Trappc2, Trafficking protein particle complex subunit 2 in Mus musculus

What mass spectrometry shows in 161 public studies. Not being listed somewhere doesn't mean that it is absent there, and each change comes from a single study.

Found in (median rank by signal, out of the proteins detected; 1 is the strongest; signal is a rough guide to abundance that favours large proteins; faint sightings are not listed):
oocytes and preimplantation embryos  rank 1100 of 2600 (1 study)
astrocytes  rank 2000 of 6800 (2 studies, 1800 to 2200)
cerebral cortex  rank 2000 of 5700 (4 studies, 1100 to 3900)
nucleus accumbens  rank 2000 of 5400 (1 study)
dentate gyrus granule cell layer  rank 1900 of 3700 (1 study)
alveolar macrophages  rank 2100 of 4000 (1 study)
corpus callosum  rank 2500 of 5100 (2 studies, 1600 to 3400)
tibialis anterior muscle  rank 1900 of 2800 (1 study)
skeletal muscle  rank 2900 of 6600 (2 studies, 2000 to 3800)
peritoneal macrophages  rank 3000 of 6800 (1 study)
hippocampal CA pyramidal cell layer  rank 2200 of 3800 (1 study)
C2C12 myotubes  rank 2700 of 5300 (2 studies, 1200 to 4100)
lung  rank 3300 of 7900 (3 studies, 1800 to 3700)
microglia  rank 2900 of 6300 (7 studies, 2000 to 6100)
lens  rank 2100 of 3200 (1 study)
late 1-cell embryo  rank 2700 of 5200 (2 studies, 2300 to 3100)
brain  rank 2900 of 6000 (21 studies, middle half 2400 to 3800)
subcutaneous adipose tissue  rank 3500 of 8700 (1 study)
hypothalamus  rank 3100 of 6700 (4 studies, 2400 to 3700)
MII oocytes  rank 2800 of 5200 (2 studies, 2400 to 3200)
retina  rank 3000 of 6100 (5 studies, 2200 to 4800)
hippocampal neurons  rank 3300 of 7300 (2 studies, 2600 to 4000)
Hepa 1-6 cells  rank 3400 of 7800 (1 study)
gastric epithelial cells  rank 2600 of 4400 (1 study)
stomach  rank 3400 of 7700 (1 study)
subcutaneous white adipose tissue  rank 3300 of 6900 (2 studies, 2200 to 4300)
striatum  rank 3000 of 5700 (3 studies, 2900 to 4500)
visceral adipose tissue  rank 3700 of 8700 (1 study)
brown adipose tissue  rank 2900 of 5400 (4 studies, 2300 to 4000)
NSC-34 cells  rank 3200 of 6300 (1 study)
liver-recruited macrophages  rank 2800 of 4600 (1 study)
late 2-cell embryo  rank 2900 of 5200 (2 studies, 2500 to 3400)
hippocampus  rank 3000 of 5300 (15 studies, middle half 2600 to 3400)
heart  rank 3100 of 5500 (3 studies, 2800 to 3500)
cortical astrocytes  rank 3400 of 6500 (1 study)
testis  rank 3900 of 8400 (3 studies, 3800 to 5500)
spinal cord macrophages  rank 3800 of 8400 (1 study)
brain endothelial cells  rank 3200 of 5500 (3 studies, 2700 to 3300)
skin fibroblasts  rank 3100 of 5400 (1 study)
cortex  rank 2800 of 4200 (1 study)
C2C12 cells  rank 3700 of 7200 (1 study)
embryonic stem cells  rank 3000 of 4900 (3 studies, 2100 to 3800)
pericytes  rank 3100 of 5000 (1 study)
cultured hippocampal neurons  rank 2900 of 4400 (1 study)
liver  rank 3400 of 6200 (14 studies, middle half 3000 to 3800)
cardiomyocytes  rank 3300 of 5800 (2 studies, 3200 to 3500)
small cell lung cancer cells  rank 3300 of 5700 (1 study)
cortical neurons  rank 3600 of 6500 (2 studies, 2500 to 4700)
round spermatids  rank 3500 of 6100 (2 studies, 2500 to 4500)
gonadal white adipocytes  rank 3900 of 7600 (1 study)
calvarial osteoblasts  rank 3200 of 4800 (1 study)
embryonic fibroblasts  rank 4100 of 8200 (5 studies, 3300 to 5100)
bone marrow inflammatory monocytes  rank 3700 of 6700 (1 study)
embryo head  rank 3900 of 7400 (1 study)
cerebellum  rank 3800 of 6500 (2 studies, 3600 to 3900)
CD8+ T cells  rank 3800 of 6800 (4 studies, 3500 to 4200)
BV-2 cells  rank 3900 of 7100 (2 studies)
spleen  rank 4400 of 8500 (4 studies, 2400 to 5700)
bone marrow-derived macrophages  rank 4100 of 7100 (4 studies, 1500 to 5400)
CD4+ T cells  rank 4000 of 6700 (4 studies, 3000 to 5200)
blood myeloid cells  rank 3800 of 6000 (1 study)
primary myoblasts  rank 3900 of 6000 (1 study)
kidney  rank 4400 of 7400 (7 studies, 3400 to 6800)
colon  rank 4900 of 9400 (2 studies, 4200 to 5700)
neuroblastoma tumor  rank 4700 of 8200 (2 studies, 3100 to 6300)
MH22a cells  rank 4200 of 6300 (1 study)
cardiac outflow tract  rank 4200 of 6200 (1 study)
pancreatic islets  rank 5000 of 8400 (3 studies, 3400 to 5200)
NIH-3T3 cells  rank 4500 of 6800 (2 studies, 4300 to 4600)
N9 microglia  rank 4300 of 6300 (1 study)
cultured microglia  rank 4600 of 7000 (1 study)
small intestine  rank 4600 of 6900 (1 study)
pluripotent stem cells  rank 4600 of 7000 (1 study)
MIN6 cells  rank 5400 of 8300 (1 study)
intestine  rank 5400 of 8000 (1 study)

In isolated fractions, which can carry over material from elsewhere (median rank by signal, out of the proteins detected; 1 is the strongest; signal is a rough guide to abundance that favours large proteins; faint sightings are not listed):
cortical neuron soma, soma  rank 980 of 5800 (1 study)
cortical neuron neurites, neurites  rank 880 of 4500 (1 study)
bone marrow, cytoplasm  rank 2000 of 7300 (1 study)

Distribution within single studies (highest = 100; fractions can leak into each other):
fractions of neural stem cells: cytosol 100, whole 88, nucleus 38

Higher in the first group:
kidney of adult male C57Bl6 mice | 30% caloric restriction vs ad libitum feeding, both with vehicle | quantified only in restriction + vehicle (n=5)
sorted male germ cells from mouse testis | zygotene vs leptotene spermatocytes | 1.6x (n=3)

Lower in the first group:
primary B cells from mouse lymph nodes | activated vs naive | quantified only in Naive (n=3)
B cells purified from lymph nodes of adult C57BL/6 mice | anti-CD40 + IL-4 (40 h) vs naive | 1.5x (n=3)
B cells purified from lymph nodes of adult C57BL/6 mice | anti-IgM (40 h) vs naive | 1.8x (n=3)
B cells purified from lymph nodes of adult C57BL/6 mice | anti-IgM + anti-CD40 (40 h) vs naive | 1.8x (n=3)
B cells purified from lymph nodes of adult C57BL/6 mice | anti-IgM + anti-CD40 + IL-4 (40 h) vs naive | 1.7x (n=3)
B cells purified from lymph nodes of adult C57BL/6 mice | anti-IgM + IL-4 (40 h) vs naive | 1.7x (n=3)
CD8+ T cells from wild-type mice | CD3/CD28 stimulation for 48 h vs not stimulated, Foxk1 knockout | 2.4x (n=4)
sorted male germ cells from mouse testis | round spermatids vs late diplotene spermatocytes | 1.9x (n=3)

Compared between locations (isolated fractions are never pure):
Mus musculus nuclear extract | kidney vs liver, ZT4 | 6.7x higher (n=3)
mouse neural stem cells | nucleus vs whole cell input | 2.3x lower (n=4)
mouse neural stem cells | nucleus vs cytosol | 2.7x lower (n=4)